== Human fasting plasma phospholipids and sphingomyelins in healthy adults before a glycemic load diet trial ==

Fasting blood plasma was collected from healthy men and women aged 18 to 45 before they entered a crossover feeding trial comparing diets of low and high glycemic load. Lipids were extracted and measured on a targeted, flow-injection platform in which differential mobility separation was switched on to resolve phosphatidylcholines, phosphatidylethanolamines, their lyso forms, and sphingomyelins. Quantities come from class-matched isotope-labelled internal standards.

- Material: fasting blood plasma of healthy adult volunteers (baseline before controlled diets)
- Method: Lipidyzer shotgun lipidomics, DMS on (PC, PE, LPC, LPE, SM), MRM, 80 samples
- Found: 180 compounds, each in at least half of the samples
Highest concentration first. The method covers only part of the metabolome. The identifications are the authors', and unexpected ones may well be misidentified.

PC 16:0/18:2; PC 18:0/18:2; PC 16:0/18:1; PC 16:0/20:4: seen in 79 of 80; SM 18:1;O2/16:0; SM 18:1;O2/20:0; SM 18:1;O2/22:0; PC 18:0/20:4: seen in 79 of 80; LPC 16:0; PC 18:1/18:2; PC 16:0/20:3; SM 18:1;O2/22:1; SM 18:1;O2/24:1; PC 16:0/22:6: seen in 79 of 80; PC 18:0/18:1; SM 18:1;O2/24:0; SM 18:1;O2/18:0; PE P-18:0/20:4; LPC 18:2; LPC 18:0; PC 18:0/20:3; PC 18:1/20:4: seen in 79 of 80; PC 16:0/22:5; LPC 18:1; PE P-16:0/20:4; PE 18:0/20:4; PC 18:0/22:6: seen in 79 of 80; PC 18:2/18:2: seen in 79 of 80; PC 16:0/16:0.
SM 18:1;O2/14:0; PC 18:1/18:1; PE P-18:1/20:4; PE 18:0/18:2: seen in 79 of 80; PC 16:0/18:0: seen in 79 of 80; SM 18:1;O2/18:1; PC 16:0/20:5; PC 18:2/16:1; SM 18:1;O2/20:1; PC 18:1/20:3; PC 18:2/20:4: seen in 79 of 80; PC 16:0/18:3: seen in 79 of 80; PC 16:0/16:1; PE P-18:0/22:6; PE P-16:0/22:6; PC 16:0/22:4; PC 18:0/22:5; PE P-18:0/18:2: seen in 79 of 80; PC 18:1/16:1; PC 18:0/20:5: seen in 79 of 80; PC 16:0/20:2; PC 14:0/18:2; PC 18:1/22:6: seen in 79 of 80; LPC 20:4; PE P-16:0/18:2: seen in 79 of 80; PE 16:0/22:6: seen in 79 of 80; PE 18:0/18:1: seen in 79 of 80; PE 16:0/20:4; PE 18:0/22:6.
PE P-18:1/22:6: seen in 79 of 80; PE 18:1/20:4; PE P-16:0/22:5: seen in 74 of 80; PC 14:0/18:1; PC 17:0/18:2; PE P-18:1/18:2: seen in 79 of 80; PE P-16:0/22:4; PE 16:0/18:2: seen in 79 of 80; PE P-18:0/22:5: seen in 73 of 80; PE O-18:0/20:4; PE P-18:0/22:4: seen in 79 of 80; PE 18:1/18:2: seen in 79 of 80; PC 18:0/22:4: seen in 79 of 80; PC 18:0/18:3; LPC 20:3; PE 18:0/20:3: seen in 79 of 80; PC 17:0/20:4; PC 14:0/20:4: seen in 79 of 80; PC 18:2/20:3; PC 18:0/20:2; PE O-16:0/20:4; LPC 16:1; PE P-18:0/20:3; PE 16:0/18:1: seen in 79 of 80; PC 16:0/14:0; PC 18:1/22:5; PC 18:1/20:5; LPE 18:0; LPC 17:0.
PE P-16:0/18:1: seen in 79 of 80; PC 18:0/18:0; PE P-18:0/18:1: seen in 79 of 80; PE P-16:0/20:3; PC 20:0/18:2; PE O-16:0/22:6: seen in 79 of 80; PC 17:0/18:1; PC 18:1/18:3; PC 15:0/18:2; PE 18:0/22:5: seen in 74 of 80; PE O-18:0/22:6; PE P-18:1/18:1: seen in 79 of 80; PE P-18:1/22:5: seen in 73 of 80; PC 16:0/20:1; PE 18:1/18:1: seen in 79 of 80; PC 17:0/20:3: seen in 79 of 80; PE P-18:0/20:5: seen in 60 of 80; PE 16:0/22:5: seen in 73 of 80; PE P-18:1/20:3: seen in 79 of 80; PC 18:0/16:1; PE 18:1/22:6: seen in 74 of 80; PC 18:1/20:2; PE P-18:1/22:4; PC 20:0/20:4: seen in 79 of 80; LPE 18:1; PC 14:0/20:3: seen in 78 of 80; PE 18:0/22:4; PE O-18:0/18:2: seen in 79 of 80; PE O-16:0/22:5: seen in 73 of 80.
PC 15:0/18:1; PC 15:0/20:4: seen in 69 of 80; PC 18:1/22:4: seen in 79 of 80; SM 18:1;O2/26:1; LPE 16:0: seen in 79 of 80; PC 18:2/18:3: seen in 78 of 80; PE P-18:2/20:4; PE 18:0/18:0: seen in 79 of 80; PC 18:2/20:2; LPC 15:0: seen in 79 of 80; PC 18:2/22:6: seen in 56 of 80; PC 18:2/20:1; PC 17:0/22:6: seen in 62 of 80; PE 18:2/16:1: seen in 79 of 80; PC 20:0/18:1; PE O-18:0/22:5: seen in 73 of 80; PE P-16:0/20:5: seen in 56 of 80; PE 16:0/22:4: seen in 78 of 80; SM 18:1;O2/26:0; LPC 20:2; PE 16:0/20:3; PE O-16:0/18:2: seen in 78 of 80; LPE 18:2; PC 18:0/20:0: seen in 77 of 80; PE 18:2/20:4; LPC 22:6: seen in 79 of 80; PE 18:1/20:3: seen in 78 of 80; PE P-18:1/20:5: seen in 56 of 80; PC 14:0/22:6: seen in 45 of 80.
LPC 18:3: seen in 78 of 80; PE O-16:0/22:4: seen in 76 of 80; LPC 14:0: seen in 74 of 80; PE 18:0/20:5: seen in 55 of 80; PE P-18:0/16:0: seen in 78 of 80; PE P-18:1/16:0: seen in 78 of 80; LPC 22:5: seen in 75 of 80; PE O-18:0/18:1: seen in 79 of 80; PE O-18:0/22:4: seen in 73 of 80; PC 18:2/20:5: seen in 48 of 80; PC 18:0/14:0: seen in 61 of 80; PC 18:1/20:1: seen in 63 of 80; PC 18:0/20:1: seen in 65 of 80; LPC 20:1: seen in 74 of 80; PC 20:0/14:1: seen in 64 of 80; PE 18:1/22:5: seen in 62 of 80; PE P-18:2/18:2: seen in 71 of 80; PE O-16:0/18:1: seen in 73 of 80; PE O-18:0/20:3: seen in 62 of 80; PE 18:2/18:2: seen in 78 of 80; PE 18:0/18:3: seen in 63 of 80; PC 14:0/22:5: seen in 41 of 80; PE 18:1/22:4: seen in 54 of 80; PE 18:1/16:1: seen in 63 of 80; LPE 20:4: seen in 78 of 80; PE 18:0/20:2: seen in 62 of 80; LPC 20:5: seen in 58 of 80; PC 14:0/16:1: seen in 49 of 80; LPC 20:0: seen in 61 of 80.
PE O-16:0/20:3: seen in 49 of 80; LPC 22:4: seen in 51 of 80; LPE 20:3: seen in 70 of 80; PC 16:0/12:0: seen in 42 of 80; PE P-18:0/18:3: seen in 42 of 80; PE P-18:0/16:1: seen in 41 of 80.

Phosphatidylcholines carrying palmitate or stearate with linoleate, oleate or arachidonate lead the list, followed by sphingomyelins on a sphingosine (18:1;O2) backbone, the expected picture for lipoprotein surface lipids in plasma. Ethanolamine plasmalogens (PE P-) carrying arachidonate or docosahexaenoate are prominent among the phosphatidylethanolamines. This panel covers only these phospholipid and sphingomyelin classes, so neutral lipids such as cholesteryl esters and triacylglycerols are not represented.